Homo sapiens HM13, Signal peptide peptidase [Q8TCT9] (entries 1 to 256 of 1026)

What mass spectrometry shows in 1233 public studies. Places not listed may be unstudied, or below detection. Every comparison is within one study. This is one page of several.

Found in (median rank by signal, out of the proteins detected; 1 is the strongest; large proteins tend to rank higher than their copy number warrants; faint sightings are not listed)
- JHOC-5 cells	no. 140 of 6900 (2 studies, 59 to 220)
- iPSC-derived endothelial cells	no. 190 of 6700 (1 study)
- Flp-In T-REx 293 cells	no. 230 of 8300 (1 study)
- CaOV3 cells	no. 190 of 5000 (1 study)
- RERF-LC-KJ cells	no. 170 of 3300 (1 study)
- NIH:OVCAR-3 cells	no. 240 of 4900 (1 study)
- MFM223 and MDA-MB-231 cells	no. 300 of 6900 (1 study)
- OVSAHO cells	no. 260 of 5000 (1 study)
- EA.hy926 cells	no. 330 of 7900 (2 studies, 130 to 530)
- LX-2 cells	no. 320 of 7300 (2 studies, 190 to 450)
- iPSC-derived microglia	no. 300 of 6500 (3 studies, 140 to 740)
- microglia	no. 330 of 7200 (1 study)
- monocyte-derived macrophages	no. 260 of 4300 (9 studies, middle half 180 to 750)
- ABC-1 cells	no. 230 of 3300 (1 study)
- bile duct	no. 270 of 4600 (1 study)
- prostate cancer cells	no. 350 of 7100 (3 studies, 260 to 1200)
- blood outgrowth endothelial cells	no. 380 of 8300 (1 study)
- RMG-1 cells	no. 210 of 2500 (1 study)
- Calu-3 cells	no. 360 of 7400 (2 studies, 240 to 480)
- KURAMOCHI cells	no. 320 of 5100 (1 study)
- cultured cancer cells	no. 410 of 8300 (1 study)
- 1411H cells	no. 200 of 2100 (1 study)
- cardiac endothelial cells	no. 420 of 8400 (1 study)
- CD4+ CAR-T cells	no. 330 of 5100 (1 study)
- iPSC-derived macrophages	no. 340 of 5300 (3 studies, 180 to 1400)
- liver endothelial cells	no. 430 of 8400 (1 study)
- RCC4 cells	no. 380 of 6300 (1 study)
- SK-MEL-147 cells	no. 430 of 8000 (1 study)
- MDA-MB-435 cells	no. 220 of 2000 (1 study)
- N/TERT-1 keratinocytes	no. 410 of 6900 (1 study)
- kidney endothelial cells	no. 460 of 8500 (1 study)
- cholangiocytes	no. 440 of 7500 (1 study)
- proximal tubular epithelial cells	no. 410 of 6400 (1 study)
- SiHa cells (Homo sapiens with Human papillomavirus type 16)	no. 330 of 3900 (1 study)
- CuFi-5 cells	no. 320 of 3700 (1 study)
- brain endothelial cells	no. 480 of 8500 (1 study)
- lung endothelial cells	no. 490 of 8500 (1 study)
- liver metastasis	no. 480 of 7000 (1 study)
- HMC3 cells	no. 520 of 8100 (2 studies, 480 to 550)
- hepatic stellate cells	no. 460 of 6400 (1 study)
- fibroblasts	no. 440 of 5700 (6 studies, 220 to 3700)
- HepAD38 cells	no. 380 of 4400 (1 study)
- intermediate monocytes	no. 380 of 4100 (1 study)
- H441 cells	no. 520 of 7600 (3 studies, 480 to 850)
- AGS cells	no. 430 of 5300 (3 studies, 430 to 710)
- BLM cells	no. 530 of 7700 (1 study)
- SW1463 cells	no. 560 of 8600 (1 study)
- endothelial colony forming cells	no. 560 of 8300 (1 study)
- podocytes	no. 320 of 2700 (2 studies, 220 to 430)
- NUGC-4 cells	no. 300 of 2300 (1 study)
- 451Lu cells	no. 400 of 4000 (1 study)
- K029A cells	no. 520 of 6600 (1 study)
- HEK293A cells	no. 420 of 4400 (1 study)
- SU.86.86 cells	no. 570 of 7900 (1 study)
- pluripotent stem cells	no. 480 of 5600 (1 study)
- AMO-1 cells	no. 470 of 5300 (1 study)
- LGG275 astrocytoma cells	no. 490 of 5300 (1 study)
- MKN45 cells	no. 330 of 2400 (1 study)
- dermal microvascular endothelial cells	no. 550 of 6700 (2 studies, 490 to 610)
- Calu-3 cells (Homo sapiens with Severe acute respiratory syndrome coronavirus 2)	no. 580 of 7400 (4 studies, 270 to 810)
- temporal artery	no. 440 of 4200 (1 study)
- NCI-H2030 cells	no. 510 of 5600 (2 studies, 240 to 780)
- metastatic pancreatic ductal adenocarcinoma tumor	no. 570 of 7000 (1 study)
- low-grade serous ovarian cancer cells	no. 400 of 3400 (1 study)
- NCI-H660 cells	no. 680 of 9500 (1 study)
- AC16 cells	no. 560 of 6500 (2 studies, 440 to 670)
- 3D bone model	no. 400 of 3300 (1 study)
- DU145 cells	no. 550 of 6200 (2 studies, 400 to 690)
- KM12C cells	no. 580 of 6800 (1 study)
- LN-229 cells	no. 380 of 2900 (1 study)
- HEL cells	no. 520 of 5500 (1 study)
- SK-MEL-2 cells	no. 580 of 6600 (1 study)
- Huh7 cells	no. 600 of 7000 (12 studies, middle half 320 to 940)
- amniotic fluid cells	no. 380 of 2700 (1 study)
- glioma stem cells	no. 630 of 7000 (3 studies, 340 to 2400)
- OMM2.3 cells	no. 430 of 3300 (1 study)
- CD8+ CAR-T cells	no. 600 of 6400 (1 study)
- WI-38 cells	no. 380 of 2500 (1 study)
- BE(2)-C cells	no. 650 of 7400 (1 study)
- WM239A cells	no. 640 of 7200 (1 study)
- HFF-1 cells (Homo sapiens with Human betaherpesvirus 5)	no. 540 of 5100 (1 study)
- lung microvascular endothelial cells	no. 520 of 4600 (1 study)
- EGI-1 cells	no. 590 of 5800 (1 study)
- THP-1 macrophages	no. 490 of 4000 (10 studies, middle half 390 to 560)
- intracellular in epithelial cells (Pseudomonas aeruginosa with Homo sapiens)	no. 510 of 4200 (1 study)
- KM12SM cells	no. 640 of 6700 (1 study)
- OE33 cells	no. 580 of 5500 (1 study)
- LNCaP cells	no. 610 of 6000 (7 studies, 270 to 1600)
- BT-549 cells	no. 670 of 7000 (3 studies, 350 to 4500)
- SKOV3-IP1 cells	no. 640 of 6300 (1 study)
- stem cell-derived islets	no. 550 of 4700 (1 study)
- occipital artery	no. 520 of 4200 (1 study)
- hCMEC/D3 cells	no. 600 of 5500 (2 studies, 220 to 990)
- bladder cancer cell lines	no. 570 of 4900 (1 study)
- ARPE-19 cells	no. 670 of 6600 (2 studies, 660 to 680)
- liver sinusoidal endothelial cells	no. 700 of 6800 (1 study)
- MRC-5 cells (Homo sapiens with Simian adenovirus Y25 with Severe acute respiratory syndrome coronavirus 2)	no. 650 of 5900 (1 study)
- SW1990 cells	no. 710 of 7000 (1 study)
- H1944 cells	no. 440 of 2700 (1 study)
- mature monocyte-derived dendritic cells	no. 530 of 3800 (1 study)
- THP-1 cells (Homo sapiens with Mycobacterium marinum)	no. 470 of 3100 (1 study)
- ovarian carcinoma	no. 570 of 4400 (1 study)
- HMy2.C1R cells	no. 760 of 7700 (1 study)
- aortic endothelial cells	no. 680 of 6100 (2 studies, 510 to 850)
- HUVEC	no. 680 of 6000 (7 studies, 180 to 1300)
- PC-3 cells	no. 670 of 5800 (10 studies, middle half 540 to 720)
- LS1034 cells	no. 780 of 7900 (1 study)
- valve interstitial cells	no. 760 of 7600 (1 study)
- Tig120 fibroblasts	no. 520 of 3500 (1 study)
- A431 cells	no. 690 of 6200 (4 studies, 250 to 1800)
- HFE145 cells	no. 430 of 2400 (1 study)
- hESC-derived organoids	no. 750 of 7200 (1 study)
- peripheral blood AML blasts	no. 660 of 5500 (1 study)
- iPSC-derived cardioids	no. 610 of 4600 (1 study)
- astrocytes	no. 620 of 4800 (2 studies)
- HSC-6 cells	no. 510 of 3200 (1 study)
- iPSC-derived astrocytes	no. 750 of 6800 (4 studies, 200 to 1400)
- HGEK-16 gingival keratinocytes (Homo sapiens with Aggregatibacter actinomycetemcomitans)	no. 530 of 3300 (1 study)
- Huh1 cells	no. 700 of 5900 (2 studies, 540 to 870)
- pancreatic cancer cells	no. 700 of 5900 (2 studies, 320 to 1100)
- osteoblasts	no. 780 of 7100 (1 study)
- HT-1080 cells	no. 660 of 5000 (5 studies, 310 to 1500)
- IMR-90 cells	no. 810 of 7500 (1 study)
- olfactory mucosa	no. 550 of 3300 (1 study)
- pleura	no. 710 of 5500 (1 study)
- GAMG cells	no. 790 of 7000 (2 studies, 730 to 850)
- monocyte-derived mature dendritic cells (Homo sapiens with Human alphaherpesvirus 2)	no. 590 of 3900 (1 study)
- mature monocyte-derived dendritic cells (Homo sapiens with human herpesvirus 2)	no. 590 of 3800 (1 study)
- 1BR3-hTERT cells	no. 830 of 7400 (1 study)
- T-REx-293 cells	no. 810 of 7100 (2 studies, 580 to 1000)
- MEG-01 cells	no. 820 of 7300 (2 studies, 430 to 1200)
- SCC-25 cells	no. 550 of 3300 (1 study)
- SF188 cells	no. 510 of 2800 (1 study)
- cerebral organoids	no. 810 of 6800 (5 studies, 650 to 3100)
- HepG2 cells	no. 750 of 5800 (21 studies, middle half 340 to 1100)
- dermal fibroblasts	no. 700 of 5000 (9 studies, middle half 430 to 1100)
- bone marrow	no. 610 of 3800 (2 studies, 540 to 680)
- ERα-CALUX cells	no. 680 of 4700 (1 study)
- glioblastoma stem cells	no. 530 of 2900 (2 studies, 300 to 770)
- gingival fibroblasts (Homo sapiens with Human alphaherpesvirus 1)	no. 720 of 5200 (1 study)
- cultured breast cell line	no. 830 of 6900 (1 study)
- H1299 cells	no. 850 of 7300 (3 studies, 640 to 1000)
- OVCAR-3 cells	no. 860 of 7300 (3 studies, 350 to 1100)
- glioblastoma cells	no. 800 of 6400 (5 studies, 250 to 1700)
- IGROV1 cells	no. 730 of 5200 (1 study)
- CD4+ T cells	no. 900 of 7700 (2 studies, 210 to 1600)
- liver spheroids	no. 620 of 3700 (2 studies, 470 to 770)
- exocrine pancreas	no. 780 of 5800 (2 studies, 500 to 1100)
- A375R cells	no. 780 of 5600 (1 study)
- astrocytes (Homo sapiens with Severe acute respiratory syndrome coronavirus 2)	no. 780 of 5600 (1 study)
- cytotrophoblast progenitor cells	no. 560 of 2900 (1 study)
- HGEK-16 gingival keratinocytes (Homo sapiens with Aggregatibacter aphrophilus)	no. 600 of 3300 (1 study)
- Hs 578T cells	no. 800 of 5800 (1 study)
- H1975 cells	no. 580 of 3000 (1 study)
- astrocytes (Homo sapiens with Human immunodeficiency virus 1 with Severe acute respiratory syndrome coronavirus 2)	no. 790 of 5600 (1 study)
- SNU-387 cells	no. 840 of 6300 (2 studies, 830 to 850)
- maternal-fetal contact region	no. 370 of 1200 (1 study)
- coronary artery smooth muscle cells	no. 640 of 3600 (2 studies, 500 to 780)
- NB1 cells	no. 980 of 8300 (2 studies, 830 to 1100)
- macrophages	no. 640 of 3600 (2 studies, 380 to 910)
- RD cells	no. 940 of 7700 (2 studies, 920 to 960)
- retinal pigment epithelium	no. 900 of 7100 (1 study)
- T47D cells	no. 730 of 4700 (6 studies, 350 to 1500)
- placenta barrier model	no. 900 of 7000 (1 study)
- Huh-7 Lunet cells	no. 560 of 2700 (1 study)
- urinary bladder	no. 730 of 4600 (1 study)
- MIA PaCa-2 cells	no. 780 of 5200 (11 studies, middle half 750 to 1200)
- EBC-1 cells	no. 770 of 5000 (2 studies, 760 to 780)
- SW480 cells	no. 890 of 6500 (9 studies, middle half 540 to 1300)
- PSN1 cells	no. 1000 of 8900 (1 study)
- gastric cancer cell lines	no. 960 of 7500 (1 study)
- RH36 cells	no. 720 of 4300 (1 study)
- KM12 cells	no. 820 of 5500 (2 studies, 580 to 1100)
- tumor-associated macrophages	no. 760 of 4700 (2 studies, 440 to 1100)
- leukemic stem/progenitor cells	no. 990 of 7800 (1 study)
- MCF10A cells	no. 860 of 6000 (8 studies, middle half 610 to 1200)
- Caco-2 cells (Homo sapiens with Severe acute respiratory syndrome coronavirus 2)	no. 810 of 5200 (3 studies, 630 to 1100)
- MNT-1 cells	no. 850 of 5800 (2 studies, 590 to 1100)
- HT-29 cells	no. 950 of 7100 (6 studies, 360 to 1300)
- HaCaT cells	no. 950 of 7100 (4 studies, 890 to 3600)
- iPSC-derived midbrain dopaminergic neurons	no. 930 of 6800 (2 studies)
- ES-2 cells	no. 790 of 4800 (1 study)
- Caco-2 cells	no. 760 of 4500 (7 studies, 600 to 3800)
- BPH1 cells	no. 450 of 1600 (1 study)
- U-87 MG cells	no. 820 of 5200 (4 studies, 400 to 1100)
- BT12 cells	no. 550 of 2400 (1 study)
- MRC-5 cells	no. 680 of 3500 (3 studies, 450 to 1400)
- trophectoderm-like cells	no. 1100 of 8600 (1 study)
- 293T cells	no. 1000 of 7600 (1 study)
- NCI-H1975 cells	no. 850 of 5500 (2 studies, 690 to 1000)
- monocyte-derived mature dendritic cells	no. 720 of 3900 (1 study)
- HGEK-16 gingival keratinocytes	no. 640 of 3100 (1 study)
- OVCAR-8 cells	no. 900 of 6000 (3 studies, 440 to 970)
- intestinal organoid monolayers (Homo sapiens with microbial community)	no. 920 of 6300 (1 study)
- HD-MB03 cells	no. 760 of 4300 (2 studies, 700 to 830)
- UMRC-2 cells	no. 570 of 2400 (1 study)
- A375 cells	no. 900 of 5900 (14 studies, middle half 640 to 1200)
- PL-21 cells	no. 890 of 5700 (1 study)
- telencephalic organoids	no. 900 of 5900 (1 study)
- tumor pericytes	no. 880 of 5600 (1 study)
- SK-MEL-28 cells	no. 990 of 7000 (2 studies, 780 to 1200)
- iPSC-derived neural cells	no. 1100 of 8300 (1 study)
- cardiac fibroblasts	no. 680 of 3200 (2 studies, 390 to 960)
- kidney tubular epithelial cells	no. 1200 of 9200 (1 study)
- SNU-C5 cells (Homo sapiens with Escherichia coli)	no. 1200 of 9100 (1 study)
- neural stem cells	no. 1100 of 8400 (2 studies, 870 to 1400)
- CHME3 cells	no. 750 of 3800 (1 study)
- RPMI-8226 cells	no. 970 of 6200 (2 studies, 530 to 1400)
- sperm	no. 820 of 4500 (6 studies, 380 to 1500)
- 293T cells (Homo sapiens with Severe acute respiratory syndrome coronavirus 2)	no. 1100 of 7600 (1 study)
- A2780 cells	no. 1100 of 7300 (3 studies, 550 to 4100)
- AML cells	no. 950 of 5800 (4 studies, 570 to 1800)
- NUGC cells	no. 590 of 2200 (1 study)
- SNU-C5 cells	no. 1100 of 8000 (1 study)
- jejunal enteroids	no. 1000 of 6700 (1 study)
- U2OS cells	no. 860 of 4800 (20 studies, middle half 670 to 1100)
- HEK293 Flp-In cells	no. 1100 of 8400 (1 study)
- H460 cells	no. 860 of 4800 (2 studies, 700 to 1000)
- T24 cells	no. 950 of 5700 (3 studies, 770 to 1400)
- Huh7 cells (Homo sapiens with MERS coronavirus)	no. 1000 of 6900 (1 study)
- induced hepatocytes	no. 960 of 5900 (1 study)
- Huh7 cells (Homo sapiens with Dengue virus)	no. 540 of 1800 (1 study)
- DAOY cells	no. 970 of 5900 (2 studies, 930 to 1000)
- hTERT-BJ-5ta fibroblasts	no. 610 of 2300 (1 study)
- A673 cells	no. 970 of 5900 (2 studies, 820 to 1100)
- osteosarcoma cells	no. 1100 of 7100 (1 study)
- patient-derived tumoroids	no. 1000 of 6600 (1 study)
- A549 cells (Homo sapiens with Simian adenovirus Y25 with Severe acute respiratory syndrome coronavirus 2)	no. 1000 of 6400 (1 study)
- triple-negative breast cancer cells	no. 610 of 2300 (1 study)
- bone marrow mesenchymal stem cells	no. 950 of 5500 (2 studies, 570 to 1300)
- aortic smooth muscle cells	no. 930 of 5300 (1 study)
- HFF-1 cells	no. 880 of 4700 (4 studies, 380 to 1700)
- HGEK-16 gingival keratinocytes (Homo sapiens with Aggregatibacter aphrophilus with Aggregatibacter actinomycetemcomitans)	no. 740 of 3300 (1 study)
- MelJuSo cells	no. 910 of 5000 (2 studies, 780 to 1000)
- A549 cells	no. 1000 of 6200 (30 studies, middle half 830 to 1200)
- prostate cancer organoids	no. 1100 of 7100 (1 study)
- colorectal cancer organoids	no. 1000 of 6300 (2 studies, 720 to 1300)
- MCF7 and T47D cells	no. 1100 of 7400 (1 study)
- MDA-MB-231-LM2 cells	no. 980 of 5600 (1 study)
- OKF6/TERT1 cells	no. 840 of 4100 (1 study)
- HPNE cells	no. 920 of 4900 (1 study)
- blood neutrophils	no. 810 of 3800 (9 studies, middle half 670 to 1100)
- U937 cells	no. 1000 of 5800 (5 studies, 480 to 2100)
- NCI-H1568 cells	no. 1100 of 7200 (1 study)
- pancreas	no. 870 of 4400 (4 studies, 760 to 2100)
- iPSC-derived astrocytes (Homo sapiens with JC polyomavirus)	no. 1100 of 7600 (1 study)
- sonicate fluid	no. 690 of 2700 (1 study)
- MDA-MB-231 cells	no. 890 of 4500 (35 studies, middle half 600 to 1200)
- skin fibroblasts	no. 890 of 4400 (7 studies, 260 to 5100)
- iPSC-derived dopaminergic neurons	no. 1300 of 8800 (1 study)
- UT-7 cells	no. 1000 of 5900 (1 study)
- Panc-1 cells	no. 1100 of 6200 (6 studies, 430 to 1900)
- peripheral blood leukemia cells	no. 1000 of 5600 (3 studies, 740 to 1400)
- MCF-7 cells	no. 890 of 4400 (30 studies, middle half 650 to 1300)
- WPMY-1 cells	no. 750 of 3100 (1 study)
- Huh7 cells (Homo sapiens with SARS coronavirus)	no. 1100 of 6500 (1 study)